# Mus musculus 2-oxoisovalerate dehydrogenase subunit alpha, mitochondrial (Bckdha) [P50136] (entries 1 to 182 of 364)

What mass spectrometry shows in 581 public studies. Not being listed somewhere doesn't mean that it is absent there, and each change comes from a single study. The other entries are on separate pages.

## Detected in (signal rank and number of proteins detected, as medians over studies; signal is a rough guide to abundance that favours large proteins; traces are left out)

• gonadal adipose tissue: no. 350 of 6400 (1 study)
• adipose tissue: no. 390 of 6500 (1 study)
• gastric epithelial cells: no. 320 of 4400 (1 study)
• left ventricle: no. 340 of 4700 (6 studies, 210 to 490)
• brown adipose tissue: no. 310 of 3800 (12 studies, middle half 260 to 370)
• right ventricle: no. 350 of 4800 (4 studies, 290 to 450)
• heart infarct border zone: no. 270 of 2900 (1 study)
• lacrimal gland: no. 280 of 1500 (1 study)
• hepatocytes: no. 520 of 5300 (4 studies, 320 to 1200)
• liver: no. 500 of 4500 (95 studies, middle half 380 to 670)
• cardiomyocytes: no. 310 of 1600 (4 studies, 250 to 560)
• heart: no. 460 of 3400 (37 studies, middle half 380 to 580)
• left atrium: no. 590 of 5300 (2 studies, 430 to 750)
• kidney tubules: no. 640 of 6100 (2 studies, 540 to 740)
• right atrium: no. 630 of 5500 (2 studies, 400 to 860)
• heart left ventricle: no. 400 of 2200 (7 studies, 330 to 1300)
• stomach: no. 760 of 7700 (3 studies, 380 to 2500)
• subcutaneous adipose tissue: no. 710 of 6200 (2 studies, 460 to 950)
• primary hepatocytes: no. 630 of 4900 (2 studies, 610 to 660)
• visceral adipose tissue: no. 760 of 6300 (2 studies, 390 to 1100)
• pancreas: no. 670 of 4800 (4 studies, 440 to 1100)
• kidney: no. 740 of 4800 (28 studies, middle half 630 to 940)
• rectus femoris muscle: no. 590 of 2700 (1 study)
• NSC-34 cells: no. 1000 of 6300 (1 study)
• soleus muscle: no. 890 of 4500 (6 studies, 440 to 1000)
• thoracic aorta: no. 880 of 4400 (2 studies, 330 to 1400)
• Purkinje cells: no. 690 of 2600 (1 study)
• diaphragm: no. 1100 of 6100 (1 study)
• astrocytes: no. 1100 of 6800 (2 studies, 400 to 1900)
• aortic root: no. 710 of 2400 (1 study)
• quadriceps muscle: no. 800 of 3100 (3 studies, 680 to 940)
• epididymal white adipose tissue: no. 1000 of 4800 (5 studies, 900 to 1900)
• cortical astrocytes: no. 1200 of 6500 (1 study)
• N9 microglia: no. 1200 of 6300 (1 study)
• midbrain: no. 1100 of 5100 (1 study)
• subcutaneous white adipose tissue: no. 1200 of 6100 (3 studies, 370 to 1200)
• skeletal muscle fibers: no. 650 of 1700 (2 studies, 450 to 860)
• Y1 cells: no. 960 of 3400 (1 study)
• type II pneumocytes: no. 670 of 1600 (1 study)
• large intestine: no. 1400 of 7300 (1 study)
• muscle-tendon junction: no. 990 of 3400 (1 study)
• orthotopic ovarian tumor: no. 520 of 930 (1 study)
• reprogrammed hepatocytes: no. 1100 of 3800 (1 study)
• gonadal white adipocytes: no. 1600 of 7600 (1 study)
• pancreatic beta cells: no. 960 of 2700 (2 studies, 210 to 1700)
• hematopoietic progenitor cells: no. 1500 of 6600 (1 study)
• triceps brachii muscle: no. 850 of 2000 (1 study)
• retinal progenitor cells: no. 1300 of 4700 (1 study)
• extensor digitorum longus muscle: no. 1200 of 3400 (2 studies, 1000 to 1300)
• skeletal muscle: no. 1100 of 3200 (14 studies, middle half 820 to 1300)
• gastrocnemius muscle: no. 1200 of 3800 (4 studies, 1100 to 1400)
• kidney glomerulus: no. 1900 of 8800 (1 study)
• KP-1 cells: no. 1200 of 3600 (1 study)
• aorta: no. 1400 of 4400 (3 studies, 530 to 2000)
• embryonic stem cells: no. 1400 of 5000 (24 studies, middle half 1200 to 2000)
• muscle: no. 1200 of 3500 (2 studies, 950 to 1500)
• hepatoma cells: no. 1900 of 8600 (1 study)
• gastruloids: no. 1500 of 5000 (1 study)
• kidney cortex: no. 880 of 1700 (2 studies, 550 to 1200)
• forebrain: no. 1900 of 7600 (1 study)
• submandibular gland: no. 1300 of 3900 (1 study)
• olfactory bulb: no. 1300 of 3600 (3 studies, 1100 to 1900)
• colon epithelial cells: no. 1800 of 6800 (3 studies, 1400 to 4100)
• morula: no. 1300 of 3300 (1 study)
• cardiac outflow tract: no. 1800 of 6200 (1 study)
• spinal cord stem cell cultures: no. 1600 of 4900 (1 study)
• cerebellum: no. 1800 of 6300 (6 studies, 1400 to 2400)
• CGR8 cells: no. 1800 of 6000 (1 study)
• neuroblastoma tumor: no. 2100 of 8200 (2 studies, 1700 to 2600)
• back skin: no. 1400 of 3600 (1 study)
• cultured hippocampal neurons: no. 1600 of 4400 (1 study)
• mixed forebrain culture: no. 1400 of 3300 (1 study)
• glomerulus: no. 1600 of 4200 (5 studies, 1300 to 2800)
• J774A.1 cells: no. 1800 of 5900 (1 study)
• cortical thymic epithelial cells: no. 1300 of 2900 (1 study)
• pancreatic epithelial cells: no. 1800 of 5400 (1 study)
• KPK cells: no. 1500 of 3700 (1 study)
• intestinal epithelial cells: no. 2100 of 7300 (1 study)
• mesangial cells: no. 1500 of 3500 (1 study)
• tendon: no. 1500 of 3600 (1 study)
• somites: no. 2200 of 7500 (1 study)
• hippocampal neurons: no. 2100 of 7300 (2 studies, 1900 to 2400)
• posterior presomitic mesoderm: no. 2200 of 7400 (1 study)
• small intestine epithelium: no. 1800 of 4900 (1 study)
• Neuro-2a cells: no. 2100 of 6900 (3 studies, 1700 to 3000)
• back skin dermis: no. 1100 of 1900 (1 study)
• alveolar type 2 cells: no. 1600 of 3700 (1 study)
• ovary: no. 2100 of 6900 (2 studies, 1800 to 2500)
• brain endothelial cells: no. 1800 of 4900 (4 studies, 1200 to 2000)
• anterior presomitic mesoderm: no. 2200 of 7500 (1 study)
• glomeruli: no. 2600 of 9700 (1 study)
• Th17 cells: no. 2000 of 6000 (1 study)
• dentate gyrus: no. 1800 of 4700 (1 study)
• LM3 cells: no. 2000 of 5800 (1 study)
• fibroblasts: no. 2100 of 6400 (2 studies)
• tibialis anterior muscle: no. 1200 of 2000 (3 studies, 830 to 1300)
• RAW264.7 cells: no. 1900 of 5100 (4 studies, 1800 to 2400)
• cortical neurons: no. 2000 of 5500 (7 studies, 1500 to 2900)
• sperm: no. 1700 of 4200 (3 studies, 1200 to 2400)
• thalamus: no. 2500 of 8800 (1 study)
• MIN6 cells: no. 2000 of 5600 (2 studies, 1800 to 2200)
• spinal cord: no. 2000 of 5300 (2 studies, 1900 to 2000)
• alveolar macrophages: no. 1700 of 4000 (1 study)
• AML12 cells: no. 2100 of 5800 (2 studies, 1800 to 2300)
• hypothalamus: no. 2100 of 6200 (6 studies, 1900 to 3700)
• podocytes: no. 2000 of 5500 (2 studies, 1100 to 2900)
• pancreatic islets: no. 2100 of 5900 (5 studies, 1300 to 3000)
• sublingual gland: no. 1700 of 3900 (1 study)
• inhibitory forebrain neurons: no. 1700 of 3800 (1 study)
• frontal cortex: no. 2000 of 5400 (2 studies, 1500 to 2500)
• NCU10K cells: no. 1600 of 3600 (1 study)
• embryonic cerebral cortex: no. 2200 of 6200 (2 studies, 2000 to 2300)
• bEnd.3 cells: no. 2000 of 5300 (2 studies, 1700 to 2300)
• colon epithelium (Mus musculus with Citrobacter rodentium): no. 2200 of 6300 (1 study)
• embryo: no. 2100 of 5700 (1 study)
• striatum: no. 2200 of 5700 (7 studies, 1300 to 3400)
• brainstem: no. 1700 of 3300 (1 study)
• thymus: no. 2600 of 7900 (2 studies, 2100 to 3100)
• cortical cultures: no. 1900 of 4200 (1 study)
• mIMCD-3 cells: no. 2100 of 5100 (2 studies)
• lung: no. 2400 of 6300 (15 studies, middle half 1700 to 3400)
• kidney (Mus musculus with Mouse kidney parvovirus): no. 1400 of 2100 (1 study)
• glomerular endothelial cells: no. 1900 of 4000 (1 study)
• dorsal root ganglion: no. 2700 of 7900 (3 studies, 2600 to 3400)
• prostate: no. 1700 of 3100 (2 studies, 1500 to 1900)
• paw skin: no. 2600 of 6900 (2 studies, 2400 to 2700)
• sciatic nerve: no. 2500 of 6400 (5 studies, 2100 to 3000)
• immortalized bone marrow-derived macrophages: no. 2300 of 5700 (2 studies, 1600 to 3000)
• neural stem cells: no. 2000 of 4000 (3 studies, 1300 to 3300)
• head: no. 2300 of 5800 (1 study)
• prefrontal cortex: no. 2400 of 6200 (3 studies, 2300 to 3300)
• IMG microglial cells: no. 2800 of 7700 (2 studies, 2100 to 3400)
• forebrain excitatory neurons: no. 2100 of 4700 (1 study)
• hippocampus: no. 2300 of 5200 (23 studies, middle half 1800 to 2700)
• spermatocytes: no. 2700 of 7000 (1 study)
• spinal cord neural stem cells: no. 2400 of 5400 (1 study)
• brain: no. 2500 of 5800 (31 studies, middle half 1900 to 3100)
• lung fibroblasts: no. 2700 of 7100 (1 study)
• primary neurons: no. 3100 of 9200 (1 study)
• 3T3-L1 adipocytes: no. 1800 of 3000 (1 study)
• RAW264.7 cells (Mus musculus with Streptococcus suis): no. 1800 of 2800 (1 study)
• small intestine: no. 2600 of 6000 (2 studies, 1100 to 4000)
• cerebral cortex: no. 2700 of 6500 (10 studies, middle half 2400 to 2900)
• kidney medullary cells: no. 2200 of 4200 (1 study)
• ML-1 cells: no. 2800 of 7000 (1 study)
• cancer-associated fibroblasts: no. 2500 of 5500 (1 study)
• testis: no. 2500 of 5500 (8 studies, middle half 2200 to 3300)
• NIH-3T3 cells: no. 2500 of 5300 (6 studies, 2100 to 3600)
• blood progenitor cells: no. 3100 of 8300 (1 study)
• spermatogonia: no. 2700 of 5900 (2 studies)
• spleen: no. 3100 of 7800 (6 studies, 1800 to 4200)
• primary myoblasts: no. 2500 of 5000 (2 studies, 2200 to 2800)
• muscle stem cells: no. 2700 of 5900 (2 studies, 2200 to 3200)
• forepaw: no. 2100 of 3500 (1 study)
• activated CD4+ T cells: no. 2500 of 4800 (1 study)
• microglia: no. 3000 of 6700 (6 studies, 1800 to 4600)
• Ba/F3 cells: no. 2700 of 5300 (2 studies, 1600 to 3800)
• bone marrow-derived macrophages: no. 3000 of 6400 (4 studies, 2000 to 4300)
• circle of Willis: no. 2400 of 4000 (1 study)
• pluripotent stem cells: no. 3200 of 7000 (1 study)
• cortical neurons (Mus musculus with West Nile virus): no. 2700 of 4800 (1 study)
• cortex: no. 2500 of 4200 (1 study)
• GT1-7 cells: no. 2400 of 3700 (1 study)
• Hoxb8 progenitor cells: no. 2700 of 4800 (1 study)
• cortical cultures (Mus musculus with Human alphaherpesvirus 1): no. 2500 of 4100 (1 study)
• cortico-hippocampal neurons: no. 2500 of 3800 (1 study)
• small cell lung cancer cells: no. 3000 of 5700 (1 study)
• Hepa 1-6 cells: no. 3600 of 7800 (1 study)
• BMA3.1A7 cells: no. 3000 of 5500 (1 study)
• corpus callosum: no. 2900 of 5100 (2 studies, 2700 to 3100)
• bone marrow: no. 3600 of 7600 (2 studies, 2200 to 4900)
• MH22a cells: no. 3200 of 6300 (1 study)
• cecum: no. 2700 of 4200 (1 study)
• immortalized macrophages: no. 2900 of 4900 (1 study)
• BV-2 cells: no. 3400 of 7100 (2 studies, 3000 to 3900)
• activated B cells: no. 3700 of 7800 (2 studies, 3300 to 4000)
• naive CD4+ T cells: no. 2700 of 4200 (2 studies, 2400 to 3000)
• Paneth cells (Mus musculus with Salmonella enterica): no. 2900 of 4600 (1 study)
• nucleus pulposus: no. 2800 of 4300 (1 study)
• E0771 cells: no. 3300 of 6000 (1 study)
• colon: no. 2700 of 3900 (7 studies, 990 to 5300)
• lung tumor: no. 3100 of 5000 (2 studies, 2700 to 3500)